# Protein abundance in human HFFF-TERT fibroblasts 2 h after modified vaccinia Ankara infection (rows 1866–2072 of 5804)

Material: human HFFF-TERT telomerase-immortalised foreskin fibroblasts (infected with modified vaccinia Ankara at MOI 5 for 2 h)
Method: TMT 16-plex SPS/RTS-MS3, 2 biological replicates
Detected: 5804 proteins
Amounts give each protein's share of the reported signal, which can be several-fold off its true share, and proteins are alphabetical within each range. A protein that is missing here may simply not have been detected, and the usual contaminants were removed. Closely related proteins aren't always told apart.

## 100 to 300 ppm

| gene | protein | matched species |
| --- | --- | --- |
| AACS | Acetoacetyl-CoA synthetase | Homo sapiens |
| AAK1 | AP2-associated protein kinase 1 | Homo sapiens |
| ACAM3000_MVA_059 | CPXV078 protein | Vaccinia virus |
| ACP1 | Low molecular weight phosphotyrosine protein phosphatase | Homo sapiens |
| AFDN | Afadin | Homo sapiens |
| AFF4 | AF4/FMR2 family member 4 | Homo sapiens |
| AHCTF1 | Protein ELYS | Homo sapiens |
| AKAP9 | A-kinase anchor protein 9 | Homo sapiens |
| ANO10 | Anoctamin-10 | Homo sapiens |
| ARF6 | ADP-ribosylation factor 6 | Homo sapiens |
| ARFIP1 | Arfaptin-1 | Homo sapiens |
| ARHGEF17 | Rho guanine nucleotide exchange factor 17 | Homo sapiens |
| ARID1A | AT-rich interactive domain-containing protein 1A | Homo sapiens |
| ARMCX3 | Armadillo repeat-containing X-linked protein 3 | Homo sapiens |
| ATP6AP1 | V-type proton ATPase subunit S1 | Homo sapiens |
| ATP6V1H | V-type proton ATPase subunit H | Homo sapiens |
| ATXN2 | Ataxin-2 | Homo sapiens |
| BCLAF1 | Bcl-2-associated transcription factor 1 | Homo sapiens |
| BIRC6 | Dual E2 ubiquitin-conjugating enzyme/E3 ubiquitin-protein ligase BIRC6 | Homo sapiens |
| BMS1 | Ribosome biogenesis protein BMS1 homolog | Homo sapiens |
| BUB3 | Mitotic checkpoint protein BUB3 | Homo sapiens |
| CCDC124 | Coiled-coil domain-containing protein 124 | Homo sapiens |
| CD2AP | CD2-associated protein | Homo sapiens |
| CD99 | CD99 antigen | Homo sapiens |
| CDC123 | Translation initiation factor eIF2 assembly protein | Homo sapiens |
| CEP170 | Centrosomal protein of 170 kDa | Homo sapiens |
| CHAMP1 | Chromosome alignment-maintaining phosphoprotein 1 | Homo sapiens |
| CLTA | Clathrin light chain A | Homo sapiens |
| CNBP | CCHC-type zinc finger nucleic acid binding protein | Homo sapiens |
| COBLL1 | Cordon-bleu protein-like 1 | Homo sapiens |
| COG7 | Conserved oligomeric Golgi complex subunit 7 | Homo sapiens |
| COL3A1 | Collagen alpha-1(III) chain | Homo sapiens |
| CPSF6 | Cleavage and polyadenylation specificity factor subunit 6 | Homo sapiens |
| CRK | Adapter molecule crk | Homo sapiens |
| CRYZ | Quinone oxidoreductase | Homo sapiens |
| CSNK2B | Casein kinase II subunit beta | Homo sapiens |
| CSTF2T | Cleavage stimulation factor subunit 2 tau variant | Homo sapiens |
| CTNNA2 | Catenin alpha-2 | Homo sapiens |
| CTR9 | RNA polymerase-associated protein CTR9 homolog | Homo sapiens |
| CYB5R1 | NADH-cytochrome b5 reductase 1 | Homo sapiens |
| DDX47 | Probable ATP-dependent RNA helicase DDX47 | Homo sapiens |
| DHX36 | ATP-dependent DNA/RNA helicase DHX36 | Homo sapiens |
| DNAJB4 | DnaJ homolog subfamily B member 4 | Homo sapiens |
| DRG2 | Developmentally-regulated GTP-binding protein 2 | Homo sapiens |
| DUT | Deoxyuridine 5'-triphosphate nucleotidohydrolase, mitochondrial | Homo sapiens |
| EEF1E1 | Eukaryotic translation elongation factor 1 epsilon-1 | Homo sapiens |
| EIF6 | Eukaryotic translation initiation factor 6 | Homo sapiens |
| EMD | Emerin | Homo sapiens |
| EPHX1 | Epoxide hydrolase 1 | Homo sapiens |
| EPN1 | Epsin-1 | Homo sapiens |
| FAF1 | FAS-associated factor 1 | Homo sapiens |
| FBN2 | Fibrillin-2 | Homo sapiens |
| FKBP14 | Peptidyl-prolyl cis-trans isomerase FKBP14 | Homo sapiens |
| FKBP2 | Peptidyl-prolyl cis-trans isomerase FKBP2 | Homo sapiens |
| FNDC3B | Fibronectin type III domain-containing protein 3B | Homo sapiens |
| FUS | RNA-binding protein FUS | Homo sapiens |
| FXR2 | RNA-binding protein FXR2 | Homo sapiens |
| GABARAPL2 | Gamma-aminobutyric acid receptor-associated protein-like 2 | Homo sapiens |
| GMPPA | Mannose-1-phosphate guanylyltransferase regulatory subunit alpha | Homo sapiens |
| GNPAT | Dihydroxyacetone phosphate acyltransferase | Homo sapiens |
| GPHN | Gephyrin | Homo sapiens |
| GPKOW | G-patch domain and KOW motifs-containing protein | Homo sapiens |
| GSDME | Gasdermin-E | Homo sapiens |
| HAT1 | Histone acetyltransferase type B catalytic subunit | Homo sapiens |
| HM13 | Signal peptide peptidase | Homo sapiens |
| HMGCL | Hydroxymethylglutaryl-CoA lyase, mitochondrial | Homo sapiens |
| HMMR | Hyaluronan mediated motility receptor | Homo sapiens |
| HPCAL1 | Hippocalcin-like protein 1 | Homo sapiens |
| HSPA6 | Heat shock 70 kDa protein 6 | Homo sapiens |
| IFT27 | Intraflagellar transport protein 27 homolog | Homo sapiens |
| ILVBL | 2-hydroxyacyl-CoA lyase 2 | Homo sapiens |
| INTS1 | Integrator complex subunit 1 | Homo sapiens |
| ITGA5 | Integrin alpha-5 | Homo sapiens |
| JPT2 | Jupiter microtubule associated homolog 2 | Homo sapiens |
| KANK1 | KN motif and ankyrin repeat domain-containing protein 1 | Homo sapiens |
| KYAT3 | Kynurenine--oxoglutarate transaminase 3 | Homo sapiens |
| LARP4B | La-related protein 4B | Homo sapiens |
| LARP7 | La-related protein 7 | Homo sapiens |
| LGALS8 | Galectin-8 | Homo sapiens |
| LIPA | Lysosomal acid lipase/cholesteryl ester hydrolase | Homo sapiens |
| LNPK | Endoplasmic reticulum junction formation protein lunapark | Homo sapiens |
| LSM2 | U6 snRNA-associated Sm-like protein LSm2 | Homo sapiens |
| LSM4 | U6 snRNA-associated Sm-like protein LSm4 | Homo sapiens |
| LUM | Lumican | Homo sapiens |
| LZIC | Protein LZIC | Homo sapiens |
| MAN2B1 | Lysosomal alpha-mannosidase | Homo sapiens |
| MAP1LC3B | Microtubule-associated protein 1 light chain 3 beta | Homo sapiens |
| MAP2K3 | Dual specificity mitogen-activated protein kinase kinase 3 | Homo sapiens |
| MAPK14 | Mitogen-activated protein kinase 14 | Homo sapiens |
| MAPKAPK2 | MAP kinase-activated protein kinase 2 | Homo sapiens |
| MINPP1 | Multiple inositol polyphosphate phosphatase 1 | Homo sapiens |
| MOB1B | MOB kinase activator 1B | Homo sapiens |
| MRPL1 | Large ribosomal subunit protein uL1m | Homo sapiens |
| MRPL47 | Large ribosomal subunit protein uL29m | Homo sapiens |
| MRPL49 | Large ribosomal subunit protein mL49 | Homo sapiens |
| MRPS23 | Small ribosomal subunit protein mS23 | Homo sapiens |
| MRPS31 | Small ribosomal subunit protein mS31 | Homo sapiens |
| MTAP | S-methyl-5'-thioadenosine phosphorylase | Homo sapiens |
| MVA036 | Protein F7 | Vaccinia virus |
| MVA099 | 16.9k structural protein | Vaccinia virus |
| MVA132R | DNA polymerase processivity factor component A20 | Vaccinia virus |
| MVK | Mevalonate kinase | Homo sapiens |
| MYO10 | Unconventional myosin-X | Homo sapiens |
| MYO6 | Unconventional myosin-VI | Homo sapiens |
| NDRG3 | Protein NDRG3 | Homo sapiens |
| NDUFA10 | NADH dehydrogenase [ubiquinone] 1 alpha subcomplex subunit 10, mitochondrial | Homo sapiens |
| NDUFB3 | NADH dehydrogenase [ubiquinone] 1 beta subcomplex subunit 3 | Homo sapiens |
| NDUFS2 | NADH dehydrogenase [ubiquinone] iron-sulfur protein 2, mitochondrial | Homo sapiens |
| NDUFS3 | NADH dehydrogenase [ubiquinone] iron-sulfur protein 3, mitochondrial | Homo sapiens |
| NEDD4 | E3 ubiquitin-protein ligase NEDD4 | Homo sapiens |
| NEK6 | Serine/threonine-protein kinase Nek6 | Homo sapiens |
| NELFB | Negative elongation factor B | Homo sapiens |
| NIF3L1 | NIF3-like protein 1 | Homo sapiens |
| NIP7 | 60S ribosome subunit biogenesis protein NIP7 homolog | Homo sapiens |
| NIPSNAP3A | Protein NipSnap homolog 3A | Homo sapiens |
| NSDHL | Sterol-4-alpha-carboxylate 3-dehydrogenase, decarboxylating | Homo sapiens |
| NUFIP2 | FMR1-interacting protein NUFIP2 | Homo sapiens |
| NUP50 | Nuclear pore complex protein Nup50 | Homo sapiens |
| NUP62 | Nuclear pore glycoprotein p62 | Homo sapiens |
| OPG027 | Interferon antagonist OPG027 | Vaccinia virus |
| OPG044 | Protein K7 | Vaccinia virus |
| OTUB1 | Ubiquitin thioesterase OTUB1 | Homo sapiens |
| PAK1 | Serine/threonine-protein kinase PAK 1 | Homo sapiens |
| PAPOLA | Poly(A) polymerase alpha | Homo sapiens |
| PARP14 | Protein mono-ADP-ribosyltransferase PARP14 | Homo sapiens |
| PDXDC1 | Pyridoxal-dependent decarboxylase domain-containing protein 1 | Homo sapiens |
| PELP1 | Proline-, glutamic acid- and leucine-rich protein 1 | Homo sapiens |
| PLCG1 | 1-phosphatidylinositol 4,5-bisphosphate phosphodiesterase gamma-1 | Homo sapiens |
| PMPCA | Mitochondrial-processing peptidase subunit alpha | Homo sapiens |
| POLR2L | DNA-directed RNA polymerases I, II, and III subunit RPABC5 | Homo sapiens |
| PPIH | Peptidyl-prolyl cis-trans isomerase H | Homo sapiens |
| PPP1R7 | Protein phosphatase 1 regulatory subunit 7 | Homo sapiens |
| PPP2R1B | Serine/threonine-protein phosphatase 2A 65 kDa regulatory subunit A beta isoform | Homo sapiens |
| PPP3CA | Protein phosphatase 3 catalytic subunit alpha | Homo sapiens |
| PPP6C | Serine/threonine-protein phosphatase 6 catalytic subunit | Homo sapiens |
| PRKAA1 | 5'-AMP-activated protein kinase catalytic subunit alpha-1 | Homo sapiens |
| PRKACB | cAMP-dependent protein kinase catalytic subunit beta | Homo sapiens |
| PRKAG1 | 5'-AMP-activated protein kinase subunit gamma-1 | Homo sapiens |
| PRP4K | Serine/threonine-protein kinase PRP4 homolog | Homo sapiens |
| PRPSAP1 | Phosphoribosyl pyrophosphate synthase-associated protein 1 | Homo sapiens |
| PRPSAP2 | Phosphoribosyl pyrophosphate synthase-associated protein 2 | Homo sapiens |
| PSMD10 | 26S proteasome non-ATPase regulatory subunit 10 | Homo sapiens |
| PSMD4 | 26S proteasome non-ATPase regulatory subunit 4 | Homo sapiens |
| PTMS | Parathymosin | Homo sapiens |
| RAB10 | Ras-related protein Rab-10 | Homo sapiens |
| RAB11FIP5 | Rab11 family-interacting protein 5 | Homo sapiens |
| RAB23 | Ras-related protein Rab-23 | Homo sapiens |
| RBBP4 | Histone-binding protein RBBP4 | Homo sapiens |
| RBM12 | RNA-binding protein 12 | Homo sapiens |
| RBM4 | RNA-binding protein 4 | Homo sapiens |
| RCC2 | Protein RCC2 | Homo sapiens |
| RDH11 | Retinol dehydrogenase 11 | Homo sapiens |
| RELCH | RAB11-binding protein RELCH | Homo sapiens |
| RFC4 | Replication factor C subunit 4 | Homo sapiens |
| RFC5 | Replication factor C subunit 5 | Homo sapiens |
| RHOG | Rho-related GTP-binding protein RhoG | Homo sapiens |
| RMDN3 | Regulator of microtubule dynamics protein 3 | Homo sapiens |
| RP2 | Protein XRP2 | Homo sapiens |
| RPS4Y1 | Small ribosomal subunit protein eS4, Y isoform 1 | Homo sapiens |
| RRM2 | Ribonucleoside-diphosphate reductase subunit M2 | Homo sapiens |
| RRS1 | Ribosome biogenesis regulatory protein homolog | Homo sapiens |
| RTF1 | RNA polymerase-associated protein RTF1 homolog | Homo sapiens |
| SACS | Sacsin | Homo sapiens |
| SCYL1 | N-terminal kinase-like protein | Homo sapiens |
| SEC22B | Vesicle-trafficking protein SEC22b | Homo sapiens |
| SERPINB1 | Leukocyte elastase inhibitor | Homo sapiens |
| SERPINE1 | Plasminogen activator inhibitor 1 | Homo sapiens |
| SIN3A | Paired amphipathic helix protein Sin3a | Homo sapiens |
| SKIC2 | Superkiller complex protein 2 | Homo sapiens |
| SLC4A1AP | Kanadaptin | Homo sapiens |
| SMARCC1 | SWI/SNF complex subunit SMARCC1 | Homo sapiens |
| SNAP29 | Synaptosomal-associated protein 29 | Homo sapiens |
| SNTB1 | Beta-1-syntrophin | Homo sapiens |
| SNU13 | NHP2-like protein 1 | Homo sapiens |
| SPC25 | Kinetochore protein Spc25 | Homo sapiens |
| SPCS2 | Signal peptidase complex subunit 2 | Homo sapiens |
| SRSF11 | Serine/arginine-rich splicing factor 11 | Homo sapiens |
| SRSF3 | Serine/arginine-rich splicing factor 3 | Homo sapiens |
| SRSF9 | Serine/arginine-rich splicing factor 9 | Homo sapiens |
| STK3 | Serine/threonine-protein kinase 3 | Homo sapiens |
| STK4 | Serine/threonine-protein kinase 4 | Homo sapiens |
| SUGP2 | SURP and G-patch domain-containing protein 2 | Homo sapiens |
| TATDN1 | Deoxyribonuclease TATDN1 | Homo sapiens |
| TBC1D2 | TBC1 domain family member 2A | Homo sapiens |
| TBC1D2B | TBC1 domain family member 2B | Homo sapiens |
| TCEA1 | Transcription elongation factor A protein 1 | Homo sapiens |
| TDRD7 | Tudor domain-containing protein 7 | Homo sapiens |
| TJP2 | Tight junction protein 2 | Homo sapiens |
| TOR1AIP2 | Torsin-1A-interacting protein 2 | Homo sapiens |
| TRPV2 | Transient receptor potential cation channel subfamily V member 2 | Homo sapiens |
| TSR1 | Pre-rRNA-processing protein TSR1 homolog | Homo sapiens |
| TTC1 | Tetratricopeptide repeat protein 1 | Homo sapiens |
| TTLL12 | Tubulin--tyrosine ligase-like protein 12 | Homo sapiens |
| TUBA1C | Tubulin alpha-1C chain | Homo sapiens |
| UBE2C | Ubiquitin-conjugating enzyme E2 C | Homo sapiens |
| UBE4B | Ubiquitin conjugation factor E4 B | Homo sapiens |
| UBFD1 | Ubiquitin domain-containing protein UBFD1 | Homo sapiens |
| UBLCP1 | Ubiquitin-like domain-containing CTD phosphatase 1 | Homo sapiens |
| UBTF | Nucleolar transcription factor 1 | Homo sapiens |
| UPF2 | Regulator of nonsense transcripts 2 | Homo sapiens |
| VAC14 | Protein VAC14 homolog | Homo sapiens |
| WBP2 | WW domain-binding protein 2 | Homo sapiens |
| WDR43 | WD repeat-containing protein 43 | Homo sapiens |
| YLPM1 | YLP motif-containing protein 1 | Homo sapiens |
| ZC3H7B | Zinc finger CCCH domain-containing protein 7B | Homo sapiens |
| ZNF326 | DBIRD complex subunit ZNF326 | Homo sapiens |
| ZWILCH | Protein zwilch homolog | Homo sapiens |